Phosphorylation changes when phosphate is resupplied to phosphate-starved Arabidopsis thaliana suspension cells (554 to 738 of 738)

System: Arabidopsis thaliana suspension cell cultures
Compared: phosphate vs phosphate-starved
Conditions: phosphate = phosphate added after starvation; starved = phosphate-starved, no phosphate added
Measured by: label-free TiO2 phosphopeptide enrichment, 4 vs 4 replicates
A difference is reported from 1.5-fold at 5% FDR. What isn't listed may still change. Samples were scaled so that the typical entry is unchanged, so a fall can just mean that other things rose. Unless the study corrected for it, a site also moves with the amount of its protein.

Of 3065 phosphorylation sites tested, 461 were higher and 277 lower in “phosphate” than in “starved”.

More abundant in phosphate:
FKFBP S303 (6-phosphofructo-2-kinase/fructose-2,6-bisphosphatase) [Q9MB58]: 4.7×, 4/4 agree, q=0.04; IQD14 S206 (Protein IQ-DOMAIN 14) [Q8LPG9]: 4.7×, 4/4 agree, q=0.003; At1g20760 S886 (Calcium-binding EF hand family protein) [AT1G20760]: 4.7×, 3/3 agree, q=0.03; At2g41900 S566 and/or S569 (Zinc finger CCCH domain-containing protein 30) [P93755]: 4.7×, 4/4 agree, q=0.04; AT1G78880.1 S169 (Ubiquitin-specific protease family C19-related protein): 4.7×, 4/4 agree, q=0.02; At1g76810 Y40 (eukaryotic translation initiation factor 2 (eIF-2) family protein) [AT1G76810]: 4.7×, 4/4 agree, q=0.02; LARP1A S378 (La-related protein 1A) [Q940X9]: 4.6×, 4/4 agree, q=0.007; UBP24 S141 (Ubiquitin carboxyl-terminal hydrolase 24) [Q9FPS3]: 4.6×, 4/4 agree, q=0.02; NPGR2 S63 (Protein NPGR2) [Q66GN3]: 4.6×, 3/3 agree, q=0.02; CALS10 S154 (Callose synthase 10) [Q9SJM0]: 4.6×, 4/4 agree, q=0.04; VCS S88 (Enhancer of mRNA-decapping protein 4) [Q9LTT8]: 4.6×, 4/4 agree, q=0.002; CINV1 S66 (Alkaline/neutral invertase CINV1) [Q9LQF2]: 4.6×, 4/4 agree, q=0.001; AGO4 T892 and/or S893 and/or S894 (Protein argonaute 4) [Q9ZVD5]: 4.6×, 4/4 agree, q=0.02; AGO4 S890 (Protein argonaute 4) [Q9ZVD5]: 4.6×, 4/4 agree, q=0.02; PPA5 S28 (Soluble inorganic pyrophosphatase 5) [O82597]: 4.5×, 4/4 agree, q=0.009; PUX9 S214 (Plant UBX domain-containing protein 9) [Q4V3D3]: 4.5×, 4/4 agree, q=0.005; NRPA1 S1331 (DNA-directed RNA polymerase I subunit 1) [Q9SVY0]: 4.5×, 3/3 agree, q=0.02; At5g18500 S50 (Probable receptor-like protein kinase At5g18500) [Q8LEB6]: 4.5×, 2/2 agree, q=0.03; At4g29440 T645 (Regulator of Vps4 activity in the MVB pathway protein) [AT4G29440]: 4.4×, 4/4 agree, q=0.02; PPA5 S29 (Soluble inorganic pyrophosphatase 5) [O82597]: 4.4×, 4/4 agree, q=0.009; At1g59710 S199 (actin cross-linking protein (DUF569)) [AT1G59710]: 4.4×, 4/4 agree, q=0.006; At1g72410 S619 (COP1-interacting protein-like protein) [AT1G72410]: 4.4×, 4/4 agree, q=0.02; CSLD5 S38 and/or S48 (Cellulose synthase-like protein D5) [Q9SRW9]: 4.4×, 4/4 agree, q=0.003; AT3G43590.1 T462 (zinc knuckle (CCHC-type) family protein): 4.3×, 4/4 agree, q=0.03; At3g58640 T362 (Mitogen activated protein kinase kinase kinase-like protein) [AT3G58640]: 4.2×, 4/4 agree, q=0.04; TMK1 S518 (Receptor protein kinase TMK1) [P43298]: 4.2×, 4/4 agree, q=0.003; At2g29210 S446 (splicing factor PWI domain-containing protein) [AT2G29210]: 4.2×, 3/3 agree, q=0.02; CAMTA5 S197 (Calmodulin-binding transcription activator 5) [O23463]: 4.2×, 3/3 agree, q=0.03; At4g11270 S1002 and/or S1005 (Transducin/WD40 repeat-like superfamily protein) [AT4G11270]: 4.2×, 4/4 agree, q=0.005.
At4g28230 S218 (At4g28230) [AT4G28230]: 4.1×, 4/4 agree, q=0.003; At1g76810 S47 (eukaryotic translation initiation factor 2 (eIF-2) family protein) [AT1G76810]: 4.1×, 4/4 agree, q=0.03; GAPC1 S207 (Glyceraldehyde-3-phosphate dehydrogenase GAPC1, cytosolic) [P25858]: 4.1×, 4/4 agree, q=0.02; AT3G09000.1 S337 and/or S339 (proline-rich family protein): 4.1×, 4/4 agree, q=0.03; MPK6 T221 and/or Y223 (Mitogen-activated protein kinase 6) [Q39026]: 4.1×, 4/4 agree, q=0.03; MPK9 S174 (Mitogen-activated protein kinase 9) [Q9LV37]: 4.1×, 4/4 agree, q=0.02; At3g21100 S485 (RNA-binding (RRM/RBD/RNP motifs) family protein) [AT3G21100]: 4.1×, 4/4 agree, q=0.01; AT3G09000.1 S335 (proline-rich family protein): 4.1×, 4/4 agree, q=0.02; At1g35220 S232 (FAM91 carboxy-terminus protein) [AT1G35220]: 4.1×, 4/4 agree, q=0.02; AGO4 S895 (Protein argonaute 4) [Q9ZVD5]: 4.1×, 4/4 agree, q=0.03; TMK3 S517 and/or S519 and/or S520 (Receptor-like kinase TMK3) [Q9SIT1]: 4.1×, 4/4 agree, q=0.004; ML1 S437 (Protein MEI2-like 1) [Q8W4I9]: 4×, 4/4 agree, q=0.02; At2g34970 S540 (Trimeric LpxA-like enzyme) [AT2G34970]: 4×, 4/4 agree, q=0.03; IQD14 S216 (Protein IQ-DOMAIN 14) [Q8LPG9]: 3.9×, 4/4 agree, q=0.006; CBSCBSPB3 T42 (CBS domain-containing protein CBSCBSPB3) [Q9LF97]: 3.9×, 4/4 agree, q=0.02; At5g38640 S69 (NagB/RpiA/CoA transferase-like superfamily protein) [AT5G38640]: 3.8×, 4/4 agree, q=0.02; AT1G50120.1 T261 (immunoglobulin): 3.8×, 4/4 agree, q=0.02; At4g29440 T606 (Regulator of Vps4 activity in the MVB pathway protein) [AT4G29440]: 3.8×, 4/4 agree, q=0.02; VLN4 T807 (Villin-4) [O65570]: 3.8×, 4/4 agree, q=0.01; LARP1C S25 (La-related protein 1C) [Q94K80]: 3.8×, 4/4 agree, q=0.003; At4g12770 S152 (Auxilin-related protein 2) [Q0WQ57]: 3.8×, 4/4 agree, q=0.02; At1g76810 S50 (eukaryotic translation initiation factor 2 (eIF-2) family protein) [AT1G76810]: 3.8×, 4/4 agree, q=0.04; LDL3 S480 and/or S481 (Lysine-specific histone demethylase 1 homolog 3) [F4JLS1]: 3.8×, 4/4 agree, q=0.02; At5g37190 S726 and/or S729 (COP1-interacting protein 4) [AT5G37190]: 3.8×, 3/3 agree, q=0.04; AT1G67630.1 Y137 and/or S138 and/or T139 (DNA polymerase alpha 2): 3.7×, 4/4 agree, q=0.01; ACA8 Y33 (Calcium-transporting ATPase 8, plasma membrane-type) [Q9LF79]: 3.7×, 4/4 agree, q=0.03; DEGP9 S35 (Protease Do-like 9) [Q9FL12]: 3.7×, 4/4 agree, q=0.01; BZR1 S173 (Protein BRASSINAZOLE-RESISTANT 1) [Q8S307]: 3.7×, 4/4 agree, q=0.03; At5g64090 T434 (hyccin) [AT5G64090]: 3.6×, 4/4 agree, q=0.01.
PGDH2 T68 (D-3-phosphoglycerate dehydrogenase 2, chloroplastic) [O04130]: 3.6×, 4/4 agree, q=0.02; At4g12770 S149 (Auxilin-related protein 2) [Q0WQ57]: 3.6×, 4/4 agree, q=0.02; At2g40430 S214 (Ribosome biogenesis protein NOP53) [O22892]: 3.6×, 4/4 agree, q=0.04; DEGP9 S39 (Protease Do-like 9) [Q9FL12]: 3.6×, 4/4 agree, q=0.008; TOL5 S178 and/or S182 (TOM1-like protein 5) [Q9FFQ0]: 3.6×, 3/3 agree, q=0.02; RH7 S40 and/or S42 (DEAD-box ATP-dependent RNA helicase 7) [Q39189]: 3.6×, 4/4 agree, q=0.003; MCM4 T45 (DNA replication licensing factor MCM4) [Q0WVF5]: 3.5×, 4/4 agree, q=0.02; RGGC S355 (RGG repeats nuclear RNA binding protein C) [Q9LVT8]: 3.5×, 4/4 agree, q=0.01; At1g73350 S103 (ankyrin repeat protein) [AT1G73350]: 3.5×, 3/3 agree, q=0.02; ML1 S433 (Protein MEI2-like 1) [Q8W4I9]: 3.5×, 4/4 agree, q=0.02; AT5G53440.2 S812 and/or S817 (LOW protein: zinc finger CCCH domain protein): 3.5×, 4/4 agree, q=0.02; RAP2-10 T192 and/or S193 (Ethylene-responsive transcription factor RAP2-10) [Q9SW63]: 3.4×, 4/4 agree, q=0.05; At3g15550 S679 and/or S680 (trichohyalin) [AT3G15550]: 3.4×, 3/3 agree, q=0.04; VLN4 S775 (Villin-4) [O65570]: 3.4×, 4/4 agree, q=0.03; AT1G67580.2 S309 (Protein kinase superfamily protein): 3.4×, 4/4 agree, q=0.05; AT1G67630.1 S142 (DNA polymerase alpha 2): 3.4×, 4/4 agree, q=0.01; VCR S876 (Varicose-related protein) [Q9LTT9]: 3.4×, 4/4 agree, q=0.02; ACA8 T31 (Calcium-transporting ATPase 8, plasma membrane-type) [Q9LF79]: 3.4×, 4/4 agree, q=0.03; AT1G15240.5 S573 (phox (PX) domain-containing protein): 3.3×, 4/4 agree, q=0.03; At2g34357 S1059 (ARM repeat superfamily protein) [AT2G34357]: 3.3×, 4/4 agree, q=0.01; AT1G78880.1 S163 (Ubiquitin-specific protease family C19-related protein): 3.3×, 4/4 agree, q=0.009; GEBPL T78 (GLABROUS1 enhancer-binding protein-like) [Q9SB42]: 3.3×, 4/4 agree, q=0.01; At4g29440 S568 (Regulator of Vps4 activity in the MVB pathway protein) [AT4G29440]: 3.3×, 4/4 agree, q=0.02; ABCC14 S903 (ABC transporter C family member 14) [Q9LZJ5]: 3.3×, 4/4 agree, q=0.02; AHL10 S317 (AT-hook motif nuclear-localized protein 10) [O22812]: 3.3×, 4/4 agree, q=0.04; AHL10 T306 (AT-hook motif nuclear-localized protein 10) [O22812]: 3.3×, 4/4 agree, q=0.04; MYOB7 S297 (Myosin-binding protein 7) [Q9FG14]: 3.3×, 4/4 agree, q=0.02; NUP155 Y759 and/or S765 (Nuclear pore complex protein NUP155) [F4HXV6]: 3.2×, 4/4 agree, q=0.05; B''EPSILON S73 and/or S84 (Probable serine/threonine protein phosphatase 2A regulatory subunit B''epsilon) [Q84JI6]: 3.2×, 4/4 agree, q=0.02.
VLN4 S773 (Villin-4) [O65570]: 3.2×, 4/4 agree, q=0.01; NTMC2T6.1 S539 and/or S548 (C2 domain-containing protein At1g53590) [Q93XX4]: 3.2×, 4/4 agree, q=0.02; ACBP4 S520 (Acyl-CoA-binding domain-containing protein 4) [Q9MA55]: 3.1×, 4/4 agree, q=0.02; BZR1 S182 (Protein BRASSINAZOLE-RESISTANT 1) [Q8S307]: 3.1×, 4/4 agree, q=0.04; At1g72410 S628 (COP1-interacting protein-like protein) [AT1G72410]: 3.1×, 4/4 agree, q=0.02; At5g67220 T54 (FMN-linked oxidoreductases superfamily protein) [AT5G67220]: 3.1×, 3/3 agree, q=0.05; CPK13 S512 and/or S514 (Calcium-dependent protein kinase 13) [Q8W4I7]: 3×, 4/4 agree, q=0.05; At5g57410 S324 and/or S327 (Afadin/alpha-actinin-binding protein) [AT5G57410]: 3×, 4/4 agree, q=0.04; AT3G05090.3 S386 (Transducin/WD40 repeat-like superfamily protein): 3×, 4/4 agree, q=0.006; DRP2B S533 (Dynamin-2B) [Q9LQ55]: 3×, 4/4 agree, q=0.02; PUX9 S224 (Plant UBX domain-containing protein 9) [Q4V3D3]: 3×, 4/4 agree, q=0.007; MLO8 T532 (MLO-like protein 8) [O22757]: 2.9×, 4/4 agree, q=0.04; PDPK1 S382 and/or S385 (3-phosphoinositide-dependent protein kinase 1) [Q9XF67]: 2.9×, 4/4 agree, q=0.009; VCS S98 (Enhancer of mRNA-decapping protein 4) [Q9LTT8]: 2.9×, 4/4 agree, q=0.006; AT3G05090.3 S379 (Transducin/WD40 repeat-like superfamily protein): 2.9×, 4/4 agree, q=0.01; VLN4 S777 (Villin-4) [O65570]: 2.9×, 4/4 agree, q=0.02; At5g64090 T425 (hyccin) [AT5G64090]: 2.9×, 4/4 agree, q=0.02; At1g59710 S204 (actin cross-linking protein (DUF569)) [AT1G59710]: 2.9×, 4/4 agree, q=0.01; ABCC14 S894 (ABC transporter C family member 14) [Q9LZJ5]: 2.8×, 4/4 agree, q=0.01; SCD2 T126 (Coiled-coil domain-containing protein SCD2) [Q8RWD5]: 2.8×, 4/4 agree, q=0.02; AT5G53440.2 T820 (LOW protein: zinc finger CCCH domain protein): 2.7×, 4/4 agree, q=0.01; SCD2 S130 (Coiled-coil domain-containing protein SCD2) [Q8RWD5]: 2.7×, 4/4 agree, q=0.02; CAMTA3 S439 (Calmodulin-binding transcription activator 3) [Q8GSA7]: 2.7×, 3/3 agree, q=0.03; At1g20760 S859 (Calcium-binding EF hand family protein) [AT1G20760]: 2.7×, 4/4 agree, q=0.03; At1g62050 T527 (Ankyrin repeat family protein) [AT1G62050]: 2.7×, 4/4 agree, q=0.05; AT3G43590.1 S67 (zinc knuckle (CCHC-type) family protein): 2.7×, 3/3 agree, q=0.05; At2g37050 S763 (Leucine-rich repeat protein kinase family protein) [AT2G37050]: 2.7×, 4/4 agree, q=0.04; AT1G25260.1 S230 (Ribosomal protein L10 family protein): 2.7×, 4/4 agree, q=0.01; At4g01290 S87 and/or S89 (chorismate synthase) [AT4G01290]: 2.7×, 4/4 agree, q=0.02.
At1g20760 T870 (Calcium-binding EF hand family protein) [AT1G20760]: 2.6×, 4/4 agree, q=0.02; At4g01290 Y86 (chorismate synthase) [AT4G01290]: 2.6×, 4/4 agree, q=0.02; AT3G43590.1 S459 (zinc knuckle (CCHC-type) family protein): 2.6×, 4/4 agree, q=0.03; SCD2 S128 (Coiled-coil domain-containing protein SCD2) [Q8RWD5]: 2.6×, 4/4 agree, q=0.02; At1g59710 S196 (actin cross-linking protein (DUF569)) [AT1G59710]: 2.6×, 4/4 agree, q=0.04; ABCC14 S897 (ABC transporter C family member 14) [Q9LZJ5]: 2.6×, 4/4 agree, q=0.02; CAMTA6 S144 (Calmodulin-binding transcription activator 6) [Q9LSP8]: 2.6×, 4/4 agree, q=0.03; AMPD S203 and/or S205 (AMP deaminase) [O80452]: 2.5×, 4/4 agree, q=0.05; At5g47430 T390 (E3 ubiquitin ligase PQT3-like) [B9DFV2]: 2.5×, 4/4 agree, q=0.03; At1g02870 S108 and/or S110 (nucleolar-like protein) [AT1G02870]: 2.5×, 4/4 agree, q=0.02; THAL S524 and/or S544 (Protein THALLO) [Q8L3P4]: 2.5×, 4/4 agree, q=0.04; THAL T358 (Protein THALLO) [Q8L3P4]: 2.5×, 4/4 agree, q=0.02; LARP1C S33 (La-related protein 1C) [Q94K80]: 2.4×, 4/4 agree, q=0.02; LARP1C S20 (La-related protein 1C) [Q94K80]: 2.4×, 4/4 agree, q=0.03; BZIP16 T160 (bZIP transcription factor 16) [Q501B2]: 2.4×, 4/4 agree, q=0.05; AT1G13350.1 S17 and/or S19 (Protein kinase superfamily protein): 2.4×, 4/4 agree, q=0.03; INVB S62 (Probable alkaline/neutral invertase B) [Q9SW48]: 2.4×, 4/4 agree, q=0.04; At3g21100 S487 (RNA-binding (RRM/RBD/RNP motifs) family protein) [AT3G21100]: 2.4×, 4/4 agree, q=0.03; At1g72410 S649 and/or S652 (COP1-interacting protein-like protein) [AT1G72410]: 2.4×, 4/4 agree, q=0.03; DEGP9 S51 (Protease Do-like 9) [Q9FL12]: 2.4×, 4/4 agree, q=0.01; At4g28310 Y117 (microtubule-associated protein) [AT4G28310]: 2.3×, 4/4 agree, q=0.04; VCS S824 (Enhancer of mRNA-decapping protein 4) [Q9LTT8]: 2.3×, 4/4 agree, q=0.02; At3g13990 S502 (dentin sialophosphoprotein%2C putative (DUF1296)) [AT3G13990]: 2.3×, 4/4 agree, q=0.02; At4g12770 S153 (Auxilin-related protein 2) [Q0WQ57]: 2.3×, 4/4 agree, q=0.02; TADA S853 (tRNA(adenine(34)) deaminase, chloroplastic) [Q9S7I0]: 2.3×, 4/4 agree, q=0.04; ACA8 S22 (Calcium-transporting ATPase 8, plasma membrane-type) [Q9LF79]: 2.3×, 4/4 agree, q=0.03; CINV1 S11 (Alkaline/neutral invertase CINV1) [Q9LQF2]: 2.3×, 4/4 agree, q=0.02; At2g34357 S1056 (ARM repeat superfamily protein) [AT2G34357]: 2.3×, 3/3 agree, q=0.04; AVT1C S132 (Amino acid transporter AVT1C) [F4IUW3]: 2.2×, 4/4 agree, q=0.03.
At4g14310 S101 (KIN14B-interacting protein At4g14310) [F4JUQ2]: 2.2×, 4/4 agree, q=0.03; VCS S830 (Enhancer of mRNA-decapping protein 4) [Q9LTT8]: 2.2×, 4/4 agree, q=0.02; APUM2 T284 (Pumilio homolog 2) [Q9ZW06]: 2.2×, 4/4 agree, q=0.04; LDL3 S1429 (Lysine-specific histone demethylase 1 homolog 3) [F4JLS1]: 2.2×, 4/4 agree, q=0.03; VQ33 S178 and/or T181 (VQ motif-containing protein 33) [Q9FHZ3]: 2.2×, 4/4 agree, q=0.04; APUM2 S280 (Pumilio homolog 2) [Q9ZW06]: 2.1×, 4/4 agree, q=0.04; FLS2 S841 (LRR receptor-like serine/threonine-protein kinase FLS2) [Q9FL28]: 2.1×, 4/4 agree, q=0.05; TOL5 S389 and/or S391 (TOM1-like protein 5) [Q9FFQ0]: 2.1×, 4/4 agree, q=0.03; CBSCBSPB3 S407 (CBS domain-containing protein CBSCBSPB3) [Q9LF97]: 2.1×, 4/4 agree, q=0.03; CID7 S66 (Polyadenylate-binding protein-interacting protein 7) [O64843]: 2×, 4/4 agree, q=0.04; CID7 S69 (Polyadenylate-binding protein-interacting protein 7) [O64843]: 2×, 4/4 agree, q=0.04; At3g13990 S496 (dentin sialophosphoprotein%2C putative (DUF1296)) [AT3G13990]: 2×, 4/4 agree, q=0.04; DEGP9 S30 (Protease Do-like 9) [Q9FL12]: 2×, 4/4 agree, q=0.03; PGDH2 S73 (D-3-phosphoglycerate dehydrogenase 2, chloroplastic) [O04130]: 2×, 4/4 agree, q=0.03; VCR S812 (Varicose-related protein) [Q9LTT9]: 1.9×, 4/4 agree, q=0.04.

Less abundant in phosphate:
PDS5A S1289 (Sister chromatid cohesion protein PDS5 homolog A) [B6EUB3]: 2.4×, 4/4 agree, q=0.04; SDP1 S617 (Triacylglycerol lipase SDP1) [Q9LZA6]: 2.4×, 4/4 agree, q=0.01; BTR1 S25 (Protein BTR1) [Q9LZ82]: 2.4×, 4/4 agree, q=0.03; IQD32 S193 (Protein IQ-DOMAIN 32) [Q9FXI5]: 2.4×, 4/4 agree, q=0.03; PDV2 S33 (Plastid division protein PDV2) [Q9XII1]: 2.3×, 4/4 agree, q=0.05; BSL3 S968 (Serine/threonine-protein phosphatase BSL3) [Q9SHS7]: 2.3×, 4/4 agree, q=0.03; DRIP1 S150 and/or S151 (E3 ubiquitin protein ligase DRIP1) [Q9M9Y4]: 2.3×, 3/3 agree, q=0.05; RPP2C S104 and/or S105 (Large ribosomal subunit protein P2x) [Q9LH85]: 2.2×, 4/4 agree, q=0.01; At2g29210 S401 and/or S403 (splicing factor PWI domain-containing protein) [AT2G29210]: 2.2×, 4/4 agree, q=0.02; PDP2 T517 (PWWP domain-containing protein 2) [Q9SF36]: 2.2×, 4/4 agree, q=0.02; PDP2 S525 (PWWP domain-containing protein 2) [Q9SF36]: 2.2×, 4/4 agree, q=0.02.
CRWN1 S870 (Protein CROWDED NUCLEI 1) [F4HRT5]: 2.2×, 4/4 agree, q=0.02; AT1G45688.2 S20 (transmembrane protein): 2.2×, 4/4 agree, q=0.03; At5g08139 S115 (RING/U-box superfamily protein) [AT5G08139]: 2.1×, 3/3 agree, q=0.05; At3g58640 S456 (Mitogen activated protein kinase kinase kinase-like protein) [AT3G58640]: 2.1×, 4/4 agree, q=0.04; RS41 S324 (Serine/arginine-rich splicing factor RS41) [P92966]: 2.1×, 4/4 agree, q=0.02; CRWN1 T861 (Protein CROWDED NUCLEI 1) [F4HRT5]: 2.1×, 4/4 agree, q=0.02; NUA T1921 (Nuclear-pore anchor) [A4GSN8]: 2.1×, 4/4 agree, q=0.03; NUA S1928 (Nuclear-pore anchor) [A4GSN8]: 2.1×, 4/4 agree, q=0.02; FPG1 S351 (Formamidopyrimidine-DNA glycosylase) [O80358]: 2.1×, 4/4 agree, q=0.05; RS41 S316 (Serine/arginine-rich splicing factor RS41) [P92966]: 2×, 4/4 agree, q=0.04; At4g35980 S59 (Uncharacterized protein) [AT4G35980]: 2×, 4/4 agree, q=0.05.
At1g01540 S103 (Probable serine/threonine-protein kinase At1g01540) [Q3EDL4]: 2×, 3/3 agree, q=0.04; At2g29210 S740 and/or S747 (splicing factor PWI domain-containing protein) [AT2G29210]: 2×, 4/4 agree, q=0.05; PDS5C S748 and/or S749 and/or S753 (Sister chromatid cohesion protein PDS5 homolog C) [Q8GUP3]: 1.9×, 4/4 agree, q=0.03.